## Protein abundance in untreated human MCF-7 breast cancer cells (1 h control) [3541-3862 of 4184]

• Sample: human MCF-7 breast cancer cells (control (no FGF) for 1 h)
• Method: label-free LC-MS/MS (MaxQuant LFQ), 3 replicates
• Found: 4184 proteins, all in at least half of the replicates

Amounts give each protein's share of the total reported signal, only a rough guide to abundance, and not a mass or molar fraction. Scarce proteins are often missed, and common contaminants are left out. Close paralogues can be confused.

gene name	protein name	share (ppm)	found in
UQCC4	Ubiquinol-cytochrome c reductase complex assembly factor 4	24	2/3
TRMT1	tRNA (guanine(26)-N(2))-dimethyltransferase	24	3/3
TRMT6	tRNA (adenine(58)-N(1))-methyltransferase non-catalytic subunit TRM6	24	3/3
ERAL1	GTPase Era, mitochondrial	24	3/3
MFN1	Mitofusin-1	24	3/3
NTAQ1	Protein N-terminal glutamine amidohydrolase	24	3/3
WDR6	tRNA (34-2'-O)-methyltransferase regulator WDR6	24	3/3
FASTKD2	FAST kinase domain-containing protein 2, mitochondrial	24	3/3
YJU2	Splicing factor YJU2	24	3/3
CEP43	Centrosomal protein 43	24	3/3
GOPC	Golgi-associated PDZ and coiled-coil motif-containing protein	24	3/3
SAAL1	Protein SAAL1	24	3/3
ZNF830	Zinc finger protein 830	24	3/3
LPP	Lipoma-preferred partner	24	3/3
MTPAP	Poly(A) RNA polymerase, mitochondrial	24	3/3
PAAF1	Proteasomal ATPase-associated factor 1	24	2/3
MIPEP	Mitochondrial intermediate peptidase	24	3/3
MYO1B	Unconventional myosin-Ib	24	3/3
TANC2	Protein TANC2	24	3/3
SNTB2	Beta-2-syntrophin	24	3/3
ST14	Suppressor of tumorigenicity 14 protein	24	3/3
HSD17B8	(3R)-3-hydroxyacyl-CoA dehydrogenase	24	3/3
BAK1	Bcl-2 homologous antagonist/killer	23	3/3
BCKDHB	2-oxoisovalerate dehydrogenase subunit beta, mitochondrial	23	3/3
NSUN5	28S rRNA (cytosine-C(5))-methyltransferase	23	3/3
RPS6KA5	Ribosomal protein S6 kinase alpha-5	23	3/3
ANK3	Ankyrin-3	23	3/3
ENDOD1	Endonuclease domain-containing 1 protein	23	3/3
VPS53	Vacuolar protein sorting-associated protein 53 homolog	23	3/3
TMEM30A	Cell cycle control protein 50A	23	2/3
ABCD3	ATP-binding cassette sub-family D member 3	23	3/3
STAP2	Signal-transducing adaptor protein 2	23	3/3
LENG9	Leukocyte receptor cluster member 9	23	3/3
CHKA	Choline kinase alpha	23	2/3
CASP8	Caspase-8	23	3/3
RANBP9	Ran-binding protein 9	23	3/3
USP47	Ubiquitin carboxyl-terminal hydrolase 47	23	3/3
ANKRD28	Serine/threonine-protein phosphatase 6 regulatory ankyrin repeat subunit A	23	3/3
ATPAF1	ATP synthase mitochondrial F1 complex assembly factor 1	23	3/3
RMND1	Required for meiotic nuclear division protein 1 homolog	23	3/3
PPIL4	Peptidyl-prolyl cis-trans isomerase-like 4	23	3/3
MRPS21	Small ribosomal subunit protein bS21m	23	2/3
PEX11B	Peroxisomal membrane protein 11B	23	3/3
TOR1A	Torsin-1A	23	3/3
HSD17B12	Very-long-chain 3-oxoacyl-CoA reductase	23	3/3
AGO2	Protein argonaute-2	23	3/3
NDUFAF7	Protein arginine methyltransferase NDUFAF7, mitochondrial	23	3/3
TOLLIP	Toll-interacting protein	23	3/3
TRIP4	Activating signal cointegrator 1	23	3/3
METTL2B	tRNA N(3)-cytidine methyltransferase METTL2B	23	3/3
RAB24	Ras-related protein Rab-24	23	3/3
WASH3P/WASH2P/WASHC1/…	Putative WAS protein family homolog 3	23	3/3
CHD1L	Chromodomain-helicase-DNA-binding protein 1-like	23	3/3
SH3GLB1	Endophilin-B1	23	3/3
LIMS1	LIM and senescent cell antigen-like-containing domain protein 1	23	3/3
TRAPPC10	Trafficking protein particle complex subunit 10	23	3/3
MINPP1	Multiple inositol polyphosphate phosphatase 1	23	3/3
MRTFB	Myocardin-related transcription factor B	23	3/3
ANAPC1	Anaphase-promoting complex subunit 1	23	3/3
CTDP1	RNA polymerase II subunit A C-terminal domain phosphatase	23	3/3
PIK3R2	Phosphatidylinositol 3-kinase regulatory subunit beta	23	3/3
LZTFL1	Leucine zipper transcription factor-like protein 1	23	3/3
ZWINT	Outer kinetochore KNL1 complex subunit ZWINT	23	3/3
AP4M1	AP-4 complex subunit mu-1	23	3/3
ATP6V1D	V-type proton ATPase subunit D	23	3/3
PTPRK	Receptor-type tyrosine-protein phosphatase kappa	23	3/3
PBX1	Pre-B-cell leukemia transcription factor 1	23	2/3
DNAJC17	DnaJ homolog subfamily C member 17	23	3/3
CHDH	Choline dehydrogenase, mitochondrial	23	3/3
TBP	TATA-box-binding protein	23	3/3
CHD8	Chromodomain-helicase-DNA-binding protein 8	23	3/3
ARNT	Aryl hydrocarbon receptor nuclear translocator	23	3/3
TXNIP	Thioredoxin-interacting protein	23	3/3
LIN7A	Protein lin-7 homolog A	23	2/3
NFKB2	Nuclear factor NF-kappa-B p100 subunit	23	3/3
NARS2	Asparaginyl-tRNA synthetase	23	3/3
VAMP7	Vesicle-associated membrane protein 7	22	3/3
FAM177A1	Protein FAM177A1	22	2/3
METTL16	RNA N(6)-adenosine-methyltransferase METTL16	22	3/3
NOP9	Nucleolar protein 9	22	3/3
MSH3	DNA mismatch repair protein Msh3	22	3/3
CFL2	Cofilin-2	22	3/3
PACS1	Phosphofurin acidic cluster sorting protein 1	22	3/3
STK39	STE20/SPS1-related proline-alanine-rich protein kinase	22	3/3
ATXN2	Ataxin-2	22	3/3
ITCH	E3 ubiquitin-protein ligase Itchy homolog	22	3/3
PPP2R1B	Serine/threonine-protein phosphatase 2A 65 kDa regulatory subunit A beta isoform	22	3/3
EXOC6	Exocyst complex component 6	22	3/3
NT5DC2	5'-nucleotidase domain-containing protein 2	22	3/3
ZNF148	Zinc finger protein 148	22	3/3
KCTD15	BTB/POZ domain-containing protein KCTD15	22	2/3
DDX59	Probable ATP-dependent RNA helicase DDX59	22	3/3
PLEKHA6	Pleckstrin homology domain-containing family A member 6	22	3/3
TTI1	TELO2-interacting protein 1 homolog	22	3/3
MEAF6	Chromatin modification-related protein MEAF6	22	3/3
LACTB	Serine beta-lactamase-like protein LACTB, mitochondrial	22	3/3
FOXRED1	FAD-dependent oxidoreductase domain-containing protein 1	22	3/3
NEDD4	E3 ubiquitin-protein ligase NEDD4	22	3/3
FAM98C	Protein FAM98C	22	3/3
TPBG	Trophoblast glycoprotein	22	3/3
ORC2	Origin recognition complex subunit 2	22	3/3
POLG	DNA polymerase subunit gamma-1	22	3/3
PMS2	Mismatch repair endonuclease PMS2	22	3/3
EPS8	Epidermal growth factor receptor kinase substrate 8	22	2/3
STOM	Stomatin	22	2/3
TELO2	Telomere length regulation protein TEL2 homolog	22	3/3
NHEJ1	Non-homologous end-joining factor 1	22	3/3
DAAM1	Disheveled-associated activator of morphogenesis 1	22	3/3
ANKRD39	Ankyrin repeat domain-containing protein 39	22	2/3
HTT	Huntingtin	22	3/3
FHOD1	FH1/FH2 domain-containing protein 1	22	3/3
ESF1	ESF1 homolog	22	3/3
OSBPL11	Oxysterol-binding protein-related protein 11	22	3/3
POLR3F	DNA-directed RNA polymerase III subunit RPC6	22	2/3
SGF29	SAGA-associated factor 29	22	3/3
SAMHD1	Deoxynucleoside triphosphate triphosphohydrolase SAMHD1	22	3/3
SMG9	Nonsense-mediated mRNA decay factor SMG9	22	3/3
VPS11	Vacuolar protein sorting-associated protein 11 homolog	22	3/3
TMEM167A	Protein kish-A	22	2/3
UBL7	Ubiquitin-like protein 7	22	3/3
GINS1	DNA replication complex GINS protein PSF1	22	3/3
TUBGCP2	Gamma-tubulin complex component 2	22	3/3
ZMYM3	Zinc finger MYM-type protein 3	22	3/3
SLC4A2	Anion exchange protein 2	21	3/3
TMEM102	Transmembrane protein 102	21	3/3
EPN2	Epsin-2	21	3/3
MED15	Mediator of RNA polymerase II transcription subunit 15	21	2/3
PRKAR2B	cAMP-dependent protein kinase type II-beta regulatory subunit	21	3/3
PPP4R1	Serine/threonine-protein phosphatase 4 regulatory subunit 1	21	3/3
ALG1	Chitobiosyldiphosphodolichol beta-mannosyltransferase	21	3/3
SNF8	Vacuolar-sorting protein SNF8	21	2/3
RBPJ	Recombining binding protein suppressor of hairless	21	2/3
ANAPC2	Anaphase-promoting complex subunit 2	21	2/3
DMXL2	DmX-like protein 2	21	2/3
HECTD1	E3 ubiquitin-protein ligase HECTD1	21	3/3
WDR46	WD repeat-containing protein 46	21	3/3
XIAP	E3 ubiquitin-protein ligase XIAP	21	3/3
VPS33B	Vacuolar protein sorting-associated protein 33B	21	3/3
RFC1	Replication factor C subunit 1	21	3/3
INTS1	Integrator complex subunit 1	21	3/3
COMMD1	COMM domain-containing protein 1	21	3/3
PRPF39	Pre-mRNA-processing factor 39	21	3/3
PPOX	Protoporphyrinogen oxidase	21	2/3
BRIP1	Fanconi anemia group J protein	21	3/3
NAF1	H/ACA ribonucleoprotein complex non-core subunit NAF1	21	2/3
POF1B	Protein POF1B	21	3/3
CAB39L	Calcium-binding protein 39-like	21	3/3
RAPH1	Ras-associated and pleckstrin homology domains-containing protein 1	21	3/3
DUSP12	Dual specificity protein phosphatase 12	21	3/3
ARMH3	Armadillo-like helical domain-containing protein 3	21	3/3
CIAO3	Cytosolic iron-sulfur assembly component 3	21	2/3
UBP1	Upstream-binding protein 1	21	3/3
TRIM3	Tripartite motif-containing protein 3	21	3/3
VEZT	Vezatin	21	3/3
ATF7IP	Activating transcription factor 7-interacting protein 1	21	3/3
SLMAP	Sarcolemmal membrane-associated protein	21	2/3
SLC27A2	Long-chain fatty acid transport protein 2	21	3/3
AAAS	Aladin	21	3/3
CYP20A1	Cytochrome P450 20A1	21	3/3
VPS36	Vacuolar protein-sorting-associated protein 36	21	3/3
ENOSF1	Mitochondrial enolase superfamily member 1	21	3/3
AURKB	Aurora kinase B	21	3/3
CYTH2	Cytohesin-2	21	2/3
UTP4	U3 small nucleolar RNA-associated protein 4 homolog	21	3/3
RB1	Retinoblastoma-associated protein	21	3/3
DNAJC10	DnaJ homolog subfamily C member 10	20	3/3
MAN1B1	Endoplasmic reticulum mannosyl-oligosaccharide 1,2-alpha-mannosidase	20	3/3
EML3	Echinoderm microtubule-associated protein-like 3	20	3/3
GUSB	Beta-glucuronidase	20	3/3
NUP188	Nucleoporin NUP188	20	3/3
FERMT2	Fermitin family homolog 2	20	3/3
TYSND1	Peroxisomal leader peptide-processing protease	20	3/3
TLK2	Serine/threonine-protein kinase tousled-like 2	20	3/3
ARMCX3	Armadillo repeat-containing X-linked protein 3	20	3/3
ARFGEF1	Brefeldin A-inhibited guanine nucleotide-exchange protein 1	20	3/3
NAGA	Alpha-N-acetylgalactosaminidase	20	3/3
ATP6AP2	Renin receptor	20	3/3
MPHOSPH8	M-phase phosphoprotein 8	20	3/3
POM121C/POM121	Nuclear envelope pore membrane protein POM 121C	20	3/3
ACYP1	Acylphosphatase-1	20	3/3
TRADD	Tumor necrosis factor receptor type 1-associated DEATH domain protein	20	3/3
ARID4A	AT-rich interactive domain-containing protein 4A	20	3/3
RBM7	RNA-binding protein 7	20	3/3
AFG2A	ATPase family gene 2 protein homolog A	20	3/3
CPD	Carboxypeptidase D	20	3/3
RIOK1	Serine/threonine-protein kinase RIO1	20	2/3
PRKAB1	5'-AMP-activated protein kinase subunit beta-1	20	3/3
KIAA1217	Sickle tail protein homolog	20	3/3
EDEM3	ER degradation-enhancing alpha-mannosidase-like protein 3	20	2/3
DCAF16	DDB1- and CUL4-associated factor 16	20	2/3
SELENOO	Protein adenylyltransferase SelO, mitochondrial	20	3/3
PEX5	Peroxisomal targeting signal 1 receptor	20	3/3
SDHAF2	Succinate dehydrogenase assembly factor 2, mitochondrial	20	3/3
TIMELESS	Protein timeless homolog	20	2/3
MZT2B	Mitotic-spindle organizing protein 2B	20	3/3
PPM1D	Protein phosphatase 1D	20	3/3
CDKAL1	Threonylcarbamoyladenosine tRNA methylthiotransferase	20	3/3
RNF13	E3 ubiquitin-protein ligase RNF13	20	2/3
VPS18	Vacuolar protein sorting-associated protein 18 homolog	20	3/3
VANGL1	Vang-like protein 1	20	3/3
DNAJB12	DnaJ homolog subfamily B member 12	20	2/3
MORF4L2	Mortality factor 4-like protein 2	20	2/3
DPP7	Dipeptidyl peptidase 2	20	3/3
NOL9	Polynucleotide 5'-hydroxyl-kinase NOL9	20	3/3
UBE4B	Ubiquitin conjugation factor E4 B	20	3/3
RAB23	Ras-related protein Rab-23	20	3/3
POLD3	DNA polymerase delta subunit 3	20	2/3
PYURF	Protein preY, mitochondrial	19	3/3
AHCTF1	Protein ELYS	19	3/3
PANK4	4'-phosphopantetheine phosphatase	19	3/3
PDK3	[Pyruvate dehydrogenase (acetyl-transferring)] kinase isozyme 3, mitochondrial	19	3/3
KIF11	Kinesin-like protein KIF11	19	3/3
DPH2	2-(3-amino-3-carboxypropyl)histidine synthase subunit 2	19	3/3
PPP2R5A	Serine/threonine-protein phosphatase 2A 56 kDa regulatory subunit alpha isoform	19	3/3
DHRS2	Dehydrogenase/reductase SDR family member 2, mitochondrial	19	2/3
TIPIN	TIMELESS-interacting protein	19	3/3
NEDD4L	E3 ubiquitin-protein ligase NEDD4-like	19	3/3
TAOK3	Serine/threonine-protein kinase TAO3	19	3/3
VHL	von Hippel-Lindau disease tumor suppressor	19	2/3
OCRL	Inositol polyphosphate 5-phosphatase OCRL	19	3/3
ADO	2-aminoethanethiol dioxygenase	19	2/3
INTS4	Integrator complex subunit 4	19	3/3
DRG2	Developmentally-regulated GTP-binding protein 2	19	3/3
BTAF1	TATA-binding protein-associated factor 172	19	3/3
NAB2	NGFI-A-binding protein 2	19	2/3
MPRIP	Myosin phosphatase Rho-interacting protein	19	3/3
STAT5B	Signal transducer and activator of transcription 5B	19	2/3
RELCH	RAB11-binding protein RELCH	19	3/3
PIGK	GPI-anchor transamidase	19	3/3
NEDD1	Protein NEDD1	19	3/3
MECP2	Methyl-CpG-binding protein 2	19	2/3
CREBBP	CREB-binding protein	19	3/3
TFAP4	Transcription factor AP-4	19	3/3
SAMD4B	Protein Smaug homolog 2	19	3/3
ZNF592	Zinc finger protein 592	19	3/3
BCKDK	Branched-chain alpha-ketoacid dehydrogenase kinase	19	3/3
ZNF622	Cytoplasmic 60S subunit biogenesis factor ZNF622	19	3/3
SIX4	Homeobox protein SIX4	19	3/3
DDX56	Probable ATP-dependent RNA helicase DDX56	19	2/3
CDC123	Translation initiation factor eIF2 assembly protein	19	3/3
ASL	Argininosuccinate lyase	19	3/3
PTGR3	Prostaglandin reductase 3	19	2/3
KIAA1191	Putative monooxygenase p33MONOX	19	2/3
CACNA2D1	Voltage-dependent calcium channel subunit alpha-2/delta-1	19	3/3
GSKIP	GSK3B-interacting protein	19	2/3
PLOD1	Procollagen-lysine,2-oxoglutarate 5-dioxygenase 1	19	3/3
ACBD6	Acyl-CoA-binding domain-containing protein 6	19	3/3
ABCB8	Mitochondrial potassium channel ATP-binding subunit	19	3/3
ANAPC5	Anaphase-promoting complex subunit 5	19	3/3
KBTBD4	Kelch repeat and BTB domain-containing protein 4	19	3/3
ACOT9	Acyl-coenzyme A thioesterase 9, mitochondrial	19	3/3
MADD	MAP kinase-activating death domain protein	19	3/3
FNTA	Protein farnesyltransferase/geranylgeranyltransferase type-1 subunit alpha	19	3/3
SLC12A9	Solute carrier family 12 member 9	19	3/3
MISP	Mitotic interactor and substrate of PLK1	18	3/3
ATP13A1	Endoplasmic reticulum transmembrane helix translocase	18	3/3
MMTAG2	Multiple myeloma tumor-associated protein 2	18	2/3
BCL10	B-cell lymphoma/leukemia 10	18	3/3
RAB33B	Ras-related protein Rab-33B	18	3/3
GABPB1	GA-binding protein subunit beta-1	18	3/3
TRIM56	E3 ubiquitin-protein ligase TRIM56	18	3/3
IGBP1	Immunoglobulin-binding protein 1	18	3/3
FNBP4	Formin-binding protein 4	18	3/3
TBC1D10A	TBC1 domain family member 10A	18	3/3
LDLR	Low-density lipoprotein receptor	18	3/3
B4GAT1	Beta-1,4-glucuronyltransferase 1	18	3/3
POLR3D	DNA-directed RNA polymerase III subunit RPC4	18	3/3
MRGBP	MRG/MORF4L-binding protein	18	2/3
RWDD1	RWD domain-containing protein 1	18	3/3
HMGCL	Hydroxymethylglutaryl-CoA lyase, mitochondrial	18	3/3
TEX10	Testis-expressed protein 10	18	3/3
ITGAV	Integrin alpha-V	18	3/3
EBAG9	Receptor-binding cancer antigen expressed on SiSo cells	18	2/3
CIB1	Calcium and integrin-binding protein 1	18	3/3
CFAP36	Cilia- and flagella-associated protein 36	18	3/3
TANK	TRAF family member-associated NF-kappa-B activator	18	3/3
ZNF24	Zinc finger protein 24	18	2/3
ASCC3	Activating signal cointegrator 1 complex subunit 3	18	3/3
EED	Polycomb protein EED	18	3/3
DMAP1	DNA methyltransferase 1-associated protein 1	18	2/3
ARRDC1	Arrestin domain-containing protein 1	18	3/3
SUZ12	Polycomb protein SUZ12	18	3/3
WDR73	Integrator complex assembly factor WDR73	18	3/3
PDPK1/PDPK2P	3-phosphoinositide-dependent protein kinase 1	18	3/3
COQ8A	Atypical kinase COQ8A, mitochondrial	18	3/3
RNF126	E3 ubiquitin-protein ligase RNF126	18	2/3
ZZEF1	Zinc finger ZZ-type and EF-hand domain-containing protein 1	18	2/3
GNL2	Nucleolar GTP-binding protein 2	18	3/3
RBM33	RNA-binding protein 33	18	2/3
DDX49	Probable ATP-dependent RNA helicase DDX49	18	3/3
FAM114A1	Protein NOXP20	18	3/3
GTPBP1	GTP-binding protein 1	18	2/3
BRD2	Bromodomain-containing protein 2	17	2/3
DHX8	ATP-dependent RNA helicase DHX8	17	3/3
CUEDC2	CUE domain-containing protein 2	17	2/3
METTL14	N(6)-adenosine-methyltransferase non-catalytic subunit METTL14	17	2/3
NIPBL	Nipped-B-like protein	17	2/3
TBC1D23	TBC1 domain family member 23	17	3/3
RBM38/RBM24	RNA-binding protein 38	17	2/3
PPP1R9B	Neurabin-2	17	3/3
TOR1B	Torsin-1B	17	3/3
AIFM2	Ferroptosis suppressor protein 1	17	2/3
CDKN2AIP	CDKN2A-interacting protein	17	3/3
STK38	Serine/threonine-protein kinase 38	17	3/3
SRR	Serine racemase	17	3/3
PALS2	Protein PALS2	17	3/3
TTC39A	Tetratricopeptide repeat protein 39A	17	3/3
BIRC6	Dual E2 ubiquitin-conjugating enzyme/E3 ubiquitin-protein ligase BIRC6	17	3/3
PI4KA	Phosphatidylinositol 4-kinase alpha	17	3/3
EIF4ENIF1	Eukaryotic translation initiation factor 4E transporter	17	3/3
PINX1	PIN2/TERF1-interacting telomerase inhibitor 1	17	2/3
TAF9	Transcription initiation factor TFIID subunit 9	17	3/3
POLE	DNA polymerase epsilon catalytic subunit A	17	3/3
DAXX	Death domain-associated protein 6	17	3/3
TOM1L2	TOM1-like protein 2	17	3/3
DDX52	Probable ATP-dependent RNA helicase DDX52	17	2/3
RSBN1	Lysine-specific demethylase 9	17	2/3
MIF4GD	MIF4G domain-containing protein	17	3/3
PEX3	Peroxisomal biogenesis factor 3	17	3/3
CDC42EP4	Cdc42 effector protein 4	17	3/3
C3orf38	Uncharacterized protein C3orf38	17	3/3
F8A1	40-kDa huntingtin-associated protein	17	3/3